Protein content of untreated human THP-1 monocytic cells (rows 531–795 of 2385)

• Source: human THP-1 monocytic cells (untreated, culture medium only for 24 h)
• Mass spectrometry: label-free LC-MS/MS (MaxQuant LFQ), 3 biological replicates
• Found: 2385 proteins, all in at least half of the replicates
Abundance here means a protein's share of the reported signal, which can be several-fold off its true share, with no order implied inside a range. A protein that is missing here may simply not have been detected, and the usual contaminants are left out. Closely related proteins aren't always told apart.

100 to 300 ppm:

| Symbol | Protein id |
| --- | --- |
| ACAT2 | Q9BWD1 |
| ADAR | P55265 |
| AIMP1 | Q12904 |
| AKR7A2/AKR7L | O43488 |
| ALDH9A1 | P49189 |
| ANP32B | Q92688 |
| ANXA11 | P50995 |
| AP1B1 | Q10567 |
| APMAP | Q9HDC9 |
| APOBR | Q0VD83 |
| ARF4 | P18085 |
| ARHGAP1 | Q07960 |
| ARHGAP45 | Q92619 |
| ARHGEF1 | Q92888 |
| ASS1 | P00966 |
| ATAD3A/ATAD3B | Q9NVI7 |
| ATP1B3 | P54709 |
| ATP2A2 | P16615 |
| ATP5F1D | P30049 |
| ATP5PF | P18859 |
| ATP6V1G1 | O75348 |
| B2M | P61769 |
| BCAP31 | P51572 |
| BCLAF1 | Q9NYF8 |
| BRIX1 | Q8TDN6 |
| BZW1 | Q7L1Q6 |
| C1QBP | Q07021 |
| CAD | P27708 |
| CAND1 | Q86VP6 |
| CAPN1 | P07384 |
| CAPN2 | P17655 |
| CAPNS1 | P04632 |
| CBX5 | P45973 |
| CDV3 | Q9UKY7 |
| CHCHD2/CHCHD2P9 | Q9Y6H1 |
| CHCHD3 | Q9NX63 |
| CHD4 | Q14839 |
| CHMP4A | Q9BY43 |
| CLINT1 | Q14677 |
| CNN2 | Q99439 |
| CNPY2 | Q9Y2B0 |
| CORO1B | Q9BR76 |
| CORO1C | Q9ULV4 |
| CORO7 | P57737 |
| COX4I1 | P13073 |
| COX5B | P10606 |
| CPSF7 | Q8N684 |
| CRKL | P46109 |
| CTSZ | Q9UBR2 |
| CYB5B | O43169 |
| CYB5R3 | P00387 |
| CYBA | P13498 |
| CYC1 | P08574 |
| DCPS | Q96C86 |
| DDT/DDTL | P30046 |
| DDX1 | Q92499 |
| DDX46 | Q7L014 |
| DIAPH1 | O60610 |
| DKC1 | O60832 |
| DNAJA1 | P31689 |
| DNAJB11 | Q9UBS4 |
| DNAJC8 | O75937 |
| DNM1L | O00429 |
| DNM2 | P50570 |
| DNMT1 | P26358 |
| DPP3 | Q9NY33 |
| DPP7 | Q9UHL4 |
| DTYMK | P23919 |
| EHD4 | Q9H223 |
| EIF1AX/EIF1AY | P47813 |
| EIF2A | Q9BY44 |
| EIF2S2 | P20042 |
| EIF3B | P55884 |
| EIF3J | O75822 |
| EIF4A3 | P38919 |
| EIF5 | P55010 |
| EIF5B | O60841 |
| ELOB | Q15370 |
| ENSA | O43768 |
| ERH | P84090 |
| ETF1 | P62495 |
| EWSR1 | Q01844 |
| FAH | P16930 |
| FBL | P22087 |
| FEN1 | P39748 |
| FXR1 | P51114 |
| G3BP2 | Q9UN86 |
| GALK1 | P51570 |
| GARS1 | P41250 |
| GLUD1/GLUD2 | P00367 |
| GMPS | P49915 |
| GNB1 | P62873 |
| GNB2/GNB4 | P62879 |
| GOT2 | P00505 |
| GRHPR | Q9UBQ7 |
| GRK2 | P25098 |
| GSR | P00390 |
| HARS1 | P12081 |
| HCFC1 | P51610 |
| HMGB2 | P26583 |
| HNRNPA0 | Q13151 |
| HNRNPDL | O14979 |
| HNRNPUL1 | Q9BUJ2 |
| HSD17B10 | Q99714 |
| HUWE1 | Q7Z6Z7 |
| IARS2 | Q9NSE4 |
| IDH3A | P50213 |
| IGF2R | P11717 |
| IPO4 | Q8TEX9 |
| IPO7 | O95373 |
| JPT1 | Q9UK76 |
| KIF5B | P33176 |
| KPNA2 | P52292 |
| KTN1 | Q86UP2 |
| LAMP2 | P13473 |
| LASP1 | Q14847 |
| LGALS9 | O00182 |
| LMAN1 | P49257 |
| LMAN2 | Q12907 |
| LTA4H | P09960 |
| LYPLA1 | O75608 |
| MARCKS | P29966 |
| MAT2B | Q9NZL9 |
| MBNL1 | Q9NR56 |
| MDP1 | Q86V88 |
| MEF2D | Q14814 |
| MLEC | Q14165 |
| MTA2 | O94776 |
| MTPN | P58546 |
| MVP | Q14764 |
| MYO18A | Q92614 |
| MYO1F | O00160 |
| NAP1L4 | Q99733 |
| NCF4 | Q15080 |
| NDUFS3 | O75489 |
| NOLC1 | Q14978 |
| NUDT21 | O43809 |
| NUP205 | Q92621 |
| NUP93 | Q8N1F7 |
| OSGEP | Q9NPF4 |
| OSTF1 | Q92882 |
| OTUB1 | Q96FW1 |
| P3H1 | Q32P28 |
| PAXX | Q9BUH6 |
| PCNA | P12004 |
| PDCD5 | O14737 |
| PECAM1 | P16284 |
| PFDN2 | Q9UHV9 |
| PFDN6 | O15212 |
| PHB2 | Q99623 |
| PLOD3 | O60568 |
| PLPBP | O94903 |
| PNN | Q9H307 |
| PNP | P00491 |
| PPA1 | Q15181 |
| PPA2 | Q9H2U2 |
| PPM1G | O15355 |
| PPP1CA | P62136 |
| PPP2CA | P67775 |
| PPP2R2A | P63151 |
| PRDX3 | P30048 |
| PRDX5 | P30044 |
| PREP | P48147 |
| PRPF8 | Q6P2Q9 |
| PRRC2A | P48634 |
| PRRC2C | Q9Y520 |
| PSMA3 | P25788 |
| PSMA4 | P25789 |
| PSMA6 | P60900 |
| PSMB1 | P20618 |
| PSMB6 | P28072 |
| PSMB8 | P28062 |
| PSMC2 | P35998 |
| PSMC4 | P43686 |
| PSMC5 | P62195 |
| PSMC6 | P62333 |
| PSMD1 | Q99460 |
| PSMD6 | Q15008 |
| PSME2 | Q9UL46 |
| PSPC1 | Q8WXF1 |
| PTGES3 | Q15185 |
| Q6ZTK2 | Q6ZTK2 |
| QARS1 | P47897 |
| RAB11B/RAB11A | Q15907 |
| RAB2A | P61019 |
| RAB5C | P51148 |
| RANBP2 | P49792 |
| RANGAP1 | P46060 |
| RAP1A | P62834 |
| RBM39 | Q14498 |
| RELA | Q04206 |
| RNASEH2A | O75792 |
| RNASET2 | O00584 |
| RPL13A | P40429 |
| RPL15 | P61313 |
| RPL19 | P84098 |
| RPL23 | P62829 |
| RPL26 | P61254 |
| RPL34 | P49207 |
| RPL38 | P63173 |
| RPS12 | P25398 |
| RPS15A | P62244 |
| RPS26/RPS26P11 | P62854 |
| RTN4 | Q9NQC3 |
| S100A8 | P05109 |
| SARS1 | P49591 |
| SART3 | Q15020 |
| SATB1 | Q01826 |
| SCAMP3 | O14828 |
| SCCPDH | Q8NBX0 |
| SEC16A | O15027 |
| SEPTIN2 | Q15019 |
| SEPTIN7 | Q16181 |
| SERPINB1 | P30740 |
| SERPINH1 | P50454 |
| SF3A3 | Q12874 |
| SLC25A6 | P12236 |
| SLC3A2 | P08195 |
| SLIRP | Q9GZT3 |
| SMARCA5 | O60264 |
| SMC1A | Q14683 |
| SMC4 | Q9NTJ3 |
| SNRPA1 | P09661 |
| SNRPB/SNRPN | P14678 |
| SNRPD3 | P62318 |
| SNX2 | O60749 |
| SPN | P16150 |
| SPTBN1 | Q01082 |
| SRI | P30626 |
| SRM | P19623 |
| SRRT | Q9BXP5 |
| SRSF9 | Q13242 |
| SSBP1 | Q04837 |
| SSRP1 | Q08945 |
| STAT1 | P42224 |
| STT3A | P46977 |
| SUCLG2 | Q96I99 |
| SUGT1 | Q9Y2Z0 |
| TARS1 | P26639 |
| TCERG1 | O14776 |
| TMED10 | P49755 |
| TMED9 | Q9BVK6 |
| TMOD3 | Q9NYL9 |
| TMX1 | Q9H3N1 |
| TOMM70 | O94826 |
| TOP2A | P11388 |
| TPP2 | P29144 |
| TUBA4A | P68366 |
| TXNDC12 | O95881 |
| TXNL1 | O43396 |
| TYMP | P19971 |
| U2AF2 | P26368 |
| UBE2L3 | P68036 |
| UBE2V1 | Q13404 |
| UFC1 | Q9Y3C8 |
| UGP2 | Q16851 |
| UHRF1 | Q96T88 |
| UPF1 | Q92900 |
| UQCRC2 | P22695 |
| UQCRFS1 | P47985 |
| VAMP8 | Q9BV40 |
| VAT1 | Q99536 |
| VDAC3 | Q9Y277 |
| VPS35 | Q96QK1 |
| WARS1 | P23381 |